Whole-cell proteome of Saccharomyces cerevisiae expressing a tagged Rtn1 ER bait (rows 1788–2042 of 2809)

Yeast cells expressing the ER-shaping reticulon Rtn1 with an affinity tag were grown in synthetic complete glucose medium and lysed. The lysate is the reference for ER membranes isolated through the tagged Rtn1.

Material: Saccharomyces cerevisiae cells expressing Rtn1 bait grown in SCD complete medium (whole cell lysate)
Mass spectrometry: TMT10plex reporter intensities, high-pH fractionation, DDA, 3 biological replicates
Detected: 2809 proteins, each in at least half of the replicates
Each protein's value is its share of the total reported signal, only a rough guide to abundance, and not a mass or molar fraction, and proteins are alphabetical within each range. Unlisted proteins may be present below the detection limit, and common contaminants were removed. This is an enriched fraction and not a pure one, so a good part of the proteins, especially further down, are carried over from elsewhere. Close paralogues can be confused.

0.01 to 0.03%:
{"gene": "ABD1", "protein name": "mRNA cap guanine-N(7) methyltransferase", "known location": "nucleus"}
{"gene": "ACK1", "protein name": "Activator of C kinase protein 1", "known location": ""}
{"gene": "AIM29", "protein name": "Altered inheritance rate of mitochondria protein 29", "known location": "cytoplasm"}
{"gene": "AKR1", "protein name": "Palmitoyltransferase AKR1", "known location": "early endosome membrane and Golgi"}
{"gene": "ANR2", "protein name": "Uncharacterized protein ANR2", "known location": "lipid droplet"}
{"gene": "ATG19", "protein name": "Autophagy-related protein 19", "known location": "preautophagosomal structure membrane"}
{"gene": "ATO3", "protein name": "Ammonia transport outward protein 3", "known location": "cell membrane"}
{"gene": "BNA4", "protein name": "Kynurenine 3-monooxygenase", "known location": "mitochondrion"}
{"gene": "BRL1", "protein name": "Nucleus export protein BRL1", "known location": "nucleus"}
{"gene": "CBP3", "protein name": "Protein CBP3, mitochondrial", "known location": "mitochondrion"}
{"gene": "CBP4", "protein name": "Assembly factor CBP4", "known location": "mitochondrion"}
{"gene": "CDC14", "protein name": "Tyrosine-protein phosphatase CDC14", "known location": "nucleus and nucleolus"}
{"gene": "CHS2", "protein name": "Chitin synthase 2", "known location": "membrane"}
{"gene": "CMP2", "protein name": "Serine/threonine-protein phosphatase 2B catalytic subunit A2", "known location": ""}
{"gene": "COG3", "protein name": "Conserved oligomeric Golgi complex subunit 3", "known location": "Golgi"}
{"gene": "COG5", "protein name": "Conserved oligomeric Golgi complex subunit 5", "known location": "Golgi"}
{"gene": "COX13", "protein name": "Cytochrome c oxidase subunit 13, mitochondrial", "known location": "mitochondrion"}
{"gene": "COX4", "protein name": "Cytochrome c oxidase subunit 4, mitochondrial", "known location": "mitochondrion"}
{"gene": "CTR86", "protein name": "Ataxin-10 homolog", "known location": "cytoplasm"}
{"gene": "CUE3", "protein name": "RQC trigger complex subunit CUE3", "known location": "cytoplasm"}
{"gene": "DAP1", "protein name": "Damage response protein 1", "known location": ""}
{"gene": "DAP2", "protein name": "Dipeptidyl aminopeptidase B", "known location": "vacuole"}
{"gene": "DIP5", "protein name": "Dicarboxylic amino acid permease", "known location": "membrane"}
{"gene": "DMA2", "protein name": "E3 ubiquitin-protein ligase DMA2", "known location": "cytoplasm"}
{"gene": "DRN1", "protein name": "CWF19-like protein DRN1", "known location": "nucleus and cytoplasm"}
{"gene": "DUO1", "protein name": "DASH complex subunit DUO1", "known location": "nucleus and cytoplasm"}
{"gene": "ECM32", "protein name": "Putative ATP-dependent RNA helicase ECM32", "known location": "cytoplasm"}
{"gene": "EGH1", "protein name": "Ergosteryl-beta-glucosidase", "known location": "cytoplasm and cytosol"}
{"gene": "EKI1", "protein name": "Ethanolamine kinase", "known location": "cytoplasm"}
{"gene": "ELP2", "protein name": "Elongator complex protein 2", "known location": "cytoplasm and nucleus"}
{"gene": "EMP70", "protein name": "Transmembrane 9 superfamily member 1", "known location": "endosome membrane and vacuole"}
{"gene": "ENB1", "protein name": "Siderophore iron transporter ENB1", "known location": "endosome membrane"}
{"gene": "ERG11", "protein name": "Lanosterol 14-alpha demethylase CYP51", "known location": "endoplasmic reticulum"}
{"gene": "ERG5", "protein name": "C-22 sterol desaturase ERG5", "known location": "endoplasmic reticulum"}
{"gene": "ERV25", "protein name": "Endoplasmic reticulum vesicle protein 25", "known location": "endoplasmic reticulum and Golgi"}
{"gene": "FET5", "protein name": "Iron transport multicopper oxidase FET5", "known location": "cell membrane"}
{"gene": "FHL1", "protein name": "Pre-rRNA-processing protein FHL1", "known location": "nucleus"}
{"gene": "FKH1", "protein name": "Fork head protein homolog 1", "known location": "nucleus and cytoplasm"}
{"gene": "FPR1", "protein name": "FK506-binding protein 1", "known location": "cytoplasm and mitochondrion"}
{"gene": "FRQ1", "protein name": "Calcium-binding protein NCS-1", "known location": "bud membrane"}
{"gene": "FUB1", "protein name": "Silencing boundary-establishment protein FUB1", "known location": ""}
{"gene": "GDE1", "protein name": "Glycerophosphocholine phosphodiesterase GDE1", "known location": "cytoplasm"}
{"gene": "GDH2", "protein name": "NAD-specific glutamate dehydrogenase", "known location": ""}
{"gene": "GEA1", "protein name": "ARF guanine-nucleotide exchange factor 1", "known location": "cytoplasm and cytosol"}
{"gene": "GGC1", "protein name": "Mitochondrial GTP/GDP carrier protein 1", "known location": "mitochondrion"}
{"gene": "GID7", "protein name": "GID complex subunit 7", "known location": "nucleus and cytoplasm"}
{"gene": "GIP3", "protein name": "GLC7-interacting protein 3", "known location": "cytoplasm and endoplasmic reticulum"}
{"gene": "GLC7", "protein name": "Serine/threonine-protein phosphatase PP1-2", "known location": "cytoplasm and nucleus"}
{"gene": "GLO1", "protein name": "Glyoxalase I", "known location": ""}
{"gene": "GPB1", "protein name": "Guanine nucleotide-binding protein subunit beta 1", "known location": "cytoplasm"}
{"gene": "GSH1", "protein name": "Glutamate--cysteine ligase", "known location": ""}
{"gene": "GTT3", "protein name": "Glutathione transferase 3", "known location": "nucleus"}
{"gene": "HDA1", "protein name": "Histone deacetylase HDA1", "known location": "nucleus"}
{"gene": "HER1", "protein name": "HMG2-induced ER-remodeling protein 1", "known location": "cytoplasm"}
{"gene": "HMG2", "protein name": "3-hydroxy-3-methylglutaryl-coenzyme A reductase 2", "known location": "endoplasmic reticulum and nucleus"}
{"gene": "HPA3", "protein name": "D-amino-acid N-acetyltransferase HPA3", "known location": "cytoplasm and nucleus"}
{"gene": "HPR1", "protein name": "THO complex subunit HPR1", "known location": "nucleus"}
{"gene": "HSU1", "protein name": "Homocysteine/cysteine synthase", "known location": "cytoplasm"}
{"gene": "IMG2", "protein name": "Large ribosomal subunit protein mL49", "known location": "mitochondrion"}
{"gene": "LAA1", "protein name": "AP-1 accessory protein LAA1", "known location": "Golgi and cytoplasmic vesicle"}
{"gene": "LAA2", "protein name": "Clathrin adapter accessory protein LAA2", "known location": "cytoplasmic vesicle and clathrin-coated vesicle"}
{"gene": "LGE1", "protein name": "Transcriptional regulatory protein LGE1", "known location": "nucleus"}
{"gene": "MAM33", "protein name": "Mitochondrial acidic protein MAM33", "known location": "mitochondrion"}
{"gene": "MEH1", "protein name": "Protein MEH1", "known location": "vacuole"}
{"gene": "MHO1", "protein name": "MEMO1 family protein MHO1", "known location": "cytoplasm and nucleus"}
{"gene": "MIG1", "protein name": "Regulatory protein MIG1", "known location": "nucleus"}
{"gene": "MNL2", "protein name": "Putative endoplasmic reticulum mannosidase MNL2", "known location": "endoplasmic reticulum"}
{"gene": "MNN4", "protein name": "Mannosyltransferase regulator 4", "known location": "Golgi"}
{"gene": "MPE1", "protein name": "Protein MPE1", "known location": "nucleus"}
{"gene": "MPH1", "protein name": "ATP-dependent DNA helicase MPH1", "known location": "nucleus"}
{"gene": "MRPL11", "protein name": "Large ribosomal subunit protein uL10m", "known location": "mitochondrion"}
{"gene": "MRPS9", "protein name": "Small ribosomal subunit protein uS9m", "known location": "mitochondrion"}
{"gene": "MYO3", "protein name": "Myosin-3", "known location": "cytoplasm and cytoskeleton"}
{"gene": "NHP10", "protein name": "Non-histone protein 10", "known location": "nucleus"}
{"gene": "NPR3", "protein name": "Nitrogen permease regulator 3", "known location": "vacuole"}
{"gene": "NSG2", "protein name": "Protein NSG2", "known location": "endoplasmic reticulum"}
{"gene": "OPY1", "protein name": "Pleckstrin homology domain protein OPY1", "known location": "cell membrane and cytoplasm"}
{"gene": "PAM17", "protein name": "Presequence translocated-associated motor subunit PAM17, mitochondrial", "known location": "mitochondrion"}
{"gene": "PEX1", "protein name": "Peroxisomal ATPase PEX1", "known location": "cytoplasm and cytosol"}
{"gene": "PEX13", "protein name": "Peroxisomal membrane protein PEX13", "known location": "peroxisome"}
{"gene": "PEX25", "protein name": "Peroxisomal membrane protein PEX25", "known location": "peroxisome"}
{"gene": "PHO84", "protein name": "Inorganic phosphate transporter PHO84", "known location": "cell membrane and vacuole"}
{"gene": "PPZ1", "protein name": "Serine/threonine-protein phosphatase PP-Z1", "known location": ""}
{"gene": "PRI1", "protein name": "DNA primase small subunit", "known location": ""}
{"gene": "PRP28", "protein name": "Pre-mRNA-splicing ATP-dependent RNA helicase PRP28", "known location": "cytoplasm and nucleus"}
{"gene": "PRX1", "protein name": "Peroxiredoxin PRX1, mitochondrial", "known location": "mitochondrion"}
{"gene": "PSY4", "protein name": "Serine/threonine-protein phosphatase 4 regulatory subunit 2", "known location": "nucleus"}
{"gene": "RAM1", "protein name": "Protein farnesyltransferase subunit beta", "known location": "cytoplasm"}
{"gene": "RBS1", "protein name": "RNA-binding suppressor of PAS kinase protein 1", "known location": "cytoplasm"}
{"gene": "REP2", "protein name": "Partitioning protein REP2", "known location": "nucleus"}
{"gene": "RKM4", "protein name": "Ribosomal lysine N-methyltransferase 4", "known location": "nucleus"}
{"gene": "RLP24", "protein name": "Ribosome biogenesis protein RLP24", "known location": "cytoplasm and nucleus"}
{"gene": "ROY1", "protein name": "Non-SCF-type F-box protein ROY1", "known location": "cytoplasm and nucleus"}
{"gene": "RPL4A", "protein name": "Large ribosomal subunit protein uL4A", "known location": "cytoplasm and nucleus"}
{"gene": "SCO2", "protein name": "Protein SCO2, mitochondrial", "known location": "mitochondrion"}
{"gene": "SDS24", "protein name": "Protein SDS24", "known location": "cytoplasm"}
{"gene": "SEC6", "protein name": "Exocyst complex component SEC6", "known location": "cytoplasm"}
{"gene": "SIM1", "protein name": "Probable secreted beta-glucosidase SIM1", "known location": "secreted and cell wall"}
{"gene": "SIP5", "protein name": "Protein SIP5", "known location": "cytoplasm"}
{"gene": "SIR3", "protein name": "Regulatory protein SIR3", "known location": "nucleus"}
{"gene": "SKN7", "protein name": "Transcription factor SKN7", "known location": "nucleus"}
{"gene": "SMF3", "protein name": "Iron transporter SMF3", "known location": "vacuole and endoplasmic reticulum"}
{"gene": "SNF12", "protein name": "Transcription regulatory protein SNF12", "known location": "nucleus"}
{"gene": "SRP14", "protein name": "Signal recognition particle subunit SRP14", "known location": "cytoplasm and nucleus"}
{"gene": "STE13", "protein name": "Dipeptidyl aminopeptidase A", "known location": "vacuole"}
{"gene": "SYG1", "protein name": "Protein SYG1", "known location": "cell membrane"}
{"gene": "TAT1", "protein name": "Valine/tyrosine/tryptophan amino-acid permease 1", "known location": "membrane"}
{"gene": "TFB3", "protein name": "RNA polymerase II transcription factor B subunit 3", "known location": "nucleus"}
{"gene": "TGL3", "protein name": "Triacylglycerol lipase 3", "known location": "lipid droplet"}
{"gene": "THP2", "protein name": "THO complex subunit THP2", "known location": "nucleus"}
{"gene": "TOM20", "protein name": "Mitochondrial import receptor subunit TOM20", "known location": "mitochondrion"}
{"gene": "TRM2", "protein name": "tRNA (uracil(54)-C(5))-methyltransferase", "known location": ""}
{"gene": "UFD4", "protein name": "Ubiquitin fusion degradation protein 4", "known location": ""}
{"gene": "UME1", "protein name": "Transcriptional regulatory protein UME1", "known location": "cytoplasm and nucleus"}
{"gene": "VHC1", "protein name": "Vacuolar cation-chloride cotransporter 1", "known location": "vacuole"}
{"gene": "VHS3", "protein name": "Phosphopantothenoylcysteine decarboxylase subunit VHS3", "known location": ""}
{"gene": "VMA22", "protein name": "Vacuolar ATPase assembly protein VMA22", "known location": ""}
{"gene": "VPS21", "protein name": "Vacuolar protein sorting-associated protein 21", "known location": "endosome membrane and mitochondrion"}
{"gene": "VPS27", "protein name": "Vacuolar protein sorting-associated protein 27", "known location": "endosome membrane"}
{"gene": "VPS53", "protein name": "Vacuolar protein sorting-associated protein 53", "known location": "Golgi and endosome membrane"}
{"gene": "YBR053C", "protein name": "Uncharacterized protein YBR053C", "known location": ""}
{"gene": "YDR248C", "protein name": "Probable gluconokinase", "known location": "cytoplasm"}
{"gene": "YER152C", "protein name": "Uncharacterized protein YER152C", "known location": ""}
{"gene": "YGR237C", "protein name": "Uncharacterized protein YGR237C", "known location": ""}
{"gene": "YLR326W", "protein name": "Uncharacterized membrane protein YLR326W", "known location": "membrane"}
{"gene": "YML079W", "protein name": "Uncharacterized protein YML079W", "known location": ""}
{"gene": "YML131W", "protein name": "Uncharacterized membrane protein YML131W", "known location": "membrane"}
{"gene": "YPI1", "protein name": "Type 1 phosphatases regulator YPI1", "known location": "nucleus"}
{"gene": "YPK1", "protein name": "Serine/threonine-protein kinase YPK1", "known location": "cytoplasm and cell membrane"}
{"gene": "YVH1", "protein name": "Tyrosine-protein phosphatase YVH1", "known location": ""}

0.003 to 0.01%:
{"gene": "ALG1", "name": "Chitobiosyldiphosphodolichol beta-mannosyltransferase", "known location": "endoplasmic reticulum"}
{"gene": "APL1", "name": "AP-2 complex subunit beta", "known location": "cell membrane and membrane"}
{"gene": "ATG11", "name": "Autophagy-related protein 11", "known location": "preautophagosomal structure membrane and vacuole"}
{"gene": "ATM1", "name": "Iron-sulfur clusters transporter ATM1, mitochondrial", "known location": "mitochondrion"}
{"gene": "BAT2", "name": "Branched-chain-amino-acid aminotransferase, cytosolic", "known location": "cytoplasm"}
{"gene": "BCK1", "name": "Serine/threonine-protein kinase BCK1/SLK1/SSP31", "known location": "cytoplasm"}
{"gene": "BIM1", "name": "Protein BIM1", "known location": "cytoplasm and cytoskeleton"}
{"gene": "BUD2", "name": "Inhibitory regulator protein BUD2/CLA2", "known location": ""}
{"gene": "BUD21", "name": "U3 small nucleolar RNA-associated protein 16", "known location": "nucleus and nucleolus"}
{"gene": "BUD22", "name": "Bud site selection protein 22", "known location": "nucleus"}
{"gene": "CBP6", "name": "Cytochrome B pre-mRNA-processing protein 6", "known location": "mitochondrion"}
{"gene": "CCL1", "name": "Cyclin CCL1", "known location": ""}
{"gene": "CDC27", "name": "Anaphase-promoting complex subunit CDC27", "known location": "cytoplasm and nucleus"}
{"gene": "CDC8", "name": "Thymidylate kinase", "known location": ""}
{"gene": "COQ4", "name": "Ubiquinone biosynthesis protein COQ4, mitochondrial", "known location": "mitochondrion"}
{"gene": "COX12", "name": "Cytochrome c oxidase subunit 12, mitochondrial", "known location": "mitochondrion"}
{"gene": "COX20", "name": "Cytochrome c oxidase assembly protein COX20, mitochondrial", "known location": "mitochondrion"}
{"gene": "CST6", "name": "ATF/CREB activator 2", "known location": "nucleus"}
{"gene": "CYT2", "name": "Holocytochrome-c1 synthase", "known location": "mitochondrion"}
{"gene": "DOG2", "name": "2-deoxyglucose-6-phosphate phosphatase 2", "known location": ""}
{"gene": "EBS1", "name": "Nonsense-mediated mRNA decay factor EBS1", "known location": "nucleus and chromosome"}
{"gene": "ELO2", "name": "Fatty acid elongase 2", "known location": "endoplasmic reticulum"}
{"gene": "ENT5", "name": "Epsin-5", "known location": "cytoplasm and endosome membrane"}
{"gene": "ERG9", "name": "Squalene synthase ERG9", "known location": "endoplasmic reticulum and microsome"}
{"gene": "ERV2", "name": "FAD-linked sulfhydryl oxidase ERV2", "known location": "endoplasmic reticulum"}
{"gene": "EUG1", "name": "Protein disulfide-isomerase EUG1", "known location": "endoplasmic reticulum"}
{"gene": "FAA3", "name": "Long-chain-fatty-acid--CoA ligase 3", "known location": "cell membrane"}
{"gene": "FLC3", "name": "Putative flavin carrier protein 3", "known location": "endoplasmic reticulum"}
{"gene": "FTR1", "name": "Plasma membrane iron permease", "known location": "membrane"}
{"gene": "GEF1", "name": "Anion/proton exchange transporter GEF1", "known location": "Golgi and endosome membrane"}
{"gene": "GOR1", "name": "Glyoxylate reductase 1", "known location": "cytoplasm and nucleus"}
{"gene": "GRH1", "name": "GRASP65 homolog protein 1", "known location": "cytoplasm and Golgi"}
{"gene": "GYP7", "name": "GTPase-activating protein GYP7", "known location": "cytoplasm"}
{"gene": "HEM14", "name": "Protoporphyrinogen oxidase", "known location": "mitochondrion"}
{"gene": "HOS4", "name": "Protein HOS4", "known location": ""}
{"gene": "IMD3", "name": "Inosine-5'-monophosphate dehydrogenase 3", "known location": "cytoplasm"}
{"gene": "INM1", "name": "Inositol monophosphatase 1", "known location": "cytoplasm and nucleus"}
{"gene": "KAP122", "name": "Importin beta-like protein KAP122", "known location": "nucleus"}
{"gene": "KIN3", "name": "Serine/threonine-protein kinase KIN3", "known location": ""}
{"gene": "KKQ8", "name": "Probable serine/threonine-protein kinase KKQ8", "known location": "cytoplasm"}
{"gene": "KRE28", "name": "Outer kinetochore KNL1 complex subunit KRE28", "known location": "nucleus and chromosome"}
{"gene": "KTI12", "name": "Protein KTI12", "known location": "cytoplasm and nucleus"}
{"gene": "LAM1", "name": "Membrane-anchored lipid-binding protein LAM1", "known location": "mitochondrion and endoplasmic reticulum"}
{"gene": "LDH1", "name": "Lipid droplet hydrolase 1", "known location": "lipid droplet"}
{"gene": "LIP5", "name": "Lipoyl synthase, mitochondrial", "known location": "mitochondrion"}
{"gene": "LYS20", "name": "Homocitrate synthase, cytosolic isozyme", "known location": "cytoplasm"}
{"gene": "MCD1", "name": "Sister chromatid cohesion protein 1", "known location": "nucleus and chromosome"}
{"gene": "MCY1", "name": "Putative mitochondrial cysteine synthase", "known location": "mitochondrion"}
{"gene": "MDV1", "name": "Mitochondrial division protein 1", "known location": "mitochondrion"}
{"gene": "MET18", "name": "DNA repair/transcription protein MET18/MMS19", "known location": "nucleus"}
{"gene": "MHT1", "name": "Homocysteine S-methyltransferase 1", "known location": "cytoplasm"}
{"gene": "MIC26", "name": "MICOS subunit MIC26", "known location": "mitochondrion"}
{"gene": "MIL1", "name": "Probable lipase MIL1", "known location": "Golgi and early endosome membrane"}
{"gene": "MLH1", "name": "DNA mismatch repair protein MLH1", "known location": "nucleus"}
{"gene": "MPD2", "name": "Protein disulfide isomerase MPD2", "known location": "endoplasmic reticulum"}
{"gene": "MRP4", "name": "Small ribosomal subunit protein uS2m", "known location": "mitochondrion"}
{"gene": "MRPL22", "name": "Large ribosomal subunit protein uL22m", "known location": "mitochondrion"}
{"gene": "MRPL24", "name": "Large ribosomal subunit protein bL28m", "known location": "mitochondrion"}
{"gene": "MRPL40", "name": "Large ribosomal subunit protein uL24m", "known location": "mitochondrion"}
{"gene": "MSH3", "name": "DNA mismatch repair protein MSH3", "known location": "nucleus"}
{"gene": "MSP1", "name": "Outer mitochondrial transmembrane helix translocase", "known location": "mitochondrion and peroxisome"}
{"gene": "NCR1", "name": "NPC intracellular sterol transporter 1-related protein 1", "known location": "vacuole"}
{"gene": "NDI1", "name": "Rotenone-insensitive NADH-ubiquinone oxidoreductase, mitochondrial", "known location": "mitochondrion"}
{"gene": "NHA1", "name": "Na(+)/H(+) antiporter", "known location": "cell membrane"}
{"gene": "NUP100", "name": "Nucleoporin NUP100/NSP100", "known location": "nucleus and nuclear pore complex"}
{"gene": "OSW7", "name": "Outer spore wall protein 7", "known location": ""}
{"gene": "PDC2", "name": "Protein PDC2", "known location": ""}
{"gene": "PEP5", "name": "E3 ubiquitin-protein ligase PEP5", "known location": "vacuole"}
{"gene": "PNC1", "name": "Nicotinamidase", "known location": "cytoplasm and nucleus"}
{"gene": "PRP22", "name": "Pre-mRNA-splicing factor ATP-dependent RNA helicase PRP22", "known location": "nucleus"}
{"gene": "PRS4", "name": "Ribose-phosphate pyrophosphokinase 4", "known location": "cytoplasm"}
{"gene": "PTC1", "name": "Protein phosphatase 2C homolog 1", "known location": "peroxisome"}
{"gene": "RAD2", "name": "DNA repair protein RAD2", "known location": "nucleus"}
{"gene": "RAV2", "name": "Regulator of V-ATPase in vacuolar membrane protein 2", "known location": "cytoplasm and early endosome membrane"}
{"gene": "RIB4", "name": "6,7-dimethyl-8-ribityllumazine synthase", "known location": "mitochondrion"}
{"gene": "RML2", "name": "Large ribosomal subunit protein uL2m", "known location": "mitochondrion"}
{"gene": "RPO41", "name": "DNA-directed RNA polymerase, mitochondrial", "known location": "mitochondrion"}
{"gene": "RRP7", "name": "Ribosomal RNA-processing protein 7", "known location": "nucleus and nucleolus"}
{"gene": "RSM19", "name": "Small ribosomal subunit protein uS19m", "known location": "mitochondrion"}
{"gene": "RTC1", "name": "Restriction of telomere capping protein 1", "known location": "vacuole"}
{"gene": "RTT107", "name": "Regulator of Ty1 transposition protein 107", "known location": "nucleus"}
{"gene": "SBE22", "name": "Protein SBE22", "known location": "cytoplasm and Golgi"}
{"gene": "SCC4", "name": "MAU2 chromatid cohesion factor homolog", "known location": "nucleus"}
{"gene": "SCJ1", "name": "DnaJ-related protein SCJ1", "known location": "endoplasmic reticulum"}
{"gene": "SEC22", "name": "Protein transport protein SEC22", "known location": "membrane and endoplasmic reticulum"}
{"gene": "SFT2", "name": "Protein transport protein SFT2", "known location": "Golgi"}
{"gene": "SGF73", "name": "SAGA complex subunit SGF73", "known location": "nucleus and cytoplasm"}
{"gene": "SGT1", "name": "Protein SGT1", "known location": ""}
{"gene": "SIP1", "name": "SNF1 protein kinase subunit beta-1", "known location": "cytoplasm and vacuole"}
{"gene": "SLN1", "name": "Osmosensing histidine protein kinase SLN1", "known location": "cell membrane"}
{"gene": "SNU13", "name": "13 kDa ribonucleoprotein-associated protein", "known location": "nucleus and nucleolus"}
{"gene": "SNX3", "name": "Sorting nexin-3", "known location": "cytoplasm and Golgi"}
{"gene": "SPC97", "name": "Spindle pole body component SPC97", "known location": "nucleus and cytoplasm"}
{"gene": "SRB4", "name": "Mediator of RNA polymerase II transcription subunit 17", "known location": "nucleus"}
{"gene": "STB3", "name": "Protein STB3", "known location": "cytoplasm"}
{"gene": "STU1", "name": "Protein STU1", "known location": "nucleus and cytoplasm"}
{"gene": "SUA5", "name": "Threonylcarbamoyl-AMP synthase", "known location": "cytoplasm and nucleus"}
{"gene": "SUC2", "name": "Invertase 2", "known location": "cytoplasm and secreted"}
{"gene": "SWI1", "name": "SWI/SNF chromatin-remodeling complex subunit SWI1", "known location": "nucleus"}
{"gene": "TAF2", "name": "Transcription initiation factor TFIID subunit 2", "known location": "nucleus"}
{"gene": "TCD1", "name": "tRNA threonylcarbamoyladenosine dehydratase 1", "known location": "mitochondrion"}
{"gene": "TFC1", "name": "Transcription factor tau 95 kDa subunit", "known location": "nucleus"}
{"gene": "THO1", "name": "Protein THO1", "known location": ""}
{"gene": "TLG2", "name": "t-SNARE affecting a late Golgi compartment protein 2", "known location": "Golgi and endosome membrane"}
{"gene": "TMN3", "name": "Transmembrane 9 superfamily member 3", "known location": "Golgi"}
{"gene": "TOF2", "name": "Topoisomerase 1-associated factor 2", "known location": "nucleus"}
{"gene": "TRK1", "name": "High-affinity potassium transport protein", "known location": "membrane"}
{"gene": "TRS120", "name": "Trafficking protein particle complex II-specific subunit 120", "known location": "Golgi"}
{"gene": "TWF1", "name": "Twinfilin-1", "known location": "cytoplasm and cytoskeleton"}
{"gene": "UBC7", "name": "Ubiquitin-conjugating enzyme E2 7", "known location": "endoplasmic reticulum"}
{"gene": "URB2", "name": "Nucleolar pre-ribosomal-associated protein 2", "known location": "nucleus and nucleolus"}
{"gene": "VNX1", "name": "Low affinity vacuolar monovalent cation/H(+) antiporter", "known location": "vacuole"}
{"gene": "VSB1", "name": "Vacuolar basic amino acid transporter VSB1", "known location": "vacuole"}
{"gene": "VTH1", "name": "VPS10 homolog 1", "known location": "Golgi and endosome membrane"}
{"gene": "WWM1", "name": "WW domain-containing protein WWM1", "known location": "cytoplasm and nucleus"}
{"gene": "YAK1", "name": "Dual specificity protein kinase YAK1", "known location": "cytoplasm and nucleus"}
{"gene": "YAR1", "name": "Ankyrin repeat-containing protein YAR1", "known location": ""}
{"gene": "YBR225W", "name": "Uncharacterized protein YBR225W", "known location": ""}
{"gene": "YGL114W", "name": "Putative oligopeptide transporter YGL114W", "known location": "membrane"}
{"gene": "YIR035C", "name": "Uncharacterized oxidoreductase YIR035C", "known location": ""}
{"gene": "YKL100C", "name": "Probable intramembrane protease YKL100C", "known location": "membrane and endoplasmic reticulum"}
{"gene": "YLR287C", "name": "Uncharacterized protein YLR287C", "known location": "cytoplasm"}
{"gene": "YMR124W", "name": "Uncharacterized protein YMR124W", "known location": ""}
{"gene": "YOS9", "name": "Protein OS-9 homolog", "known location": "endoplasmic reticulum"}
{"gene": "YRB30", "name": "Ran-specific GTPase-activating protein 30", "known location": "cytoplasm and nucleus"}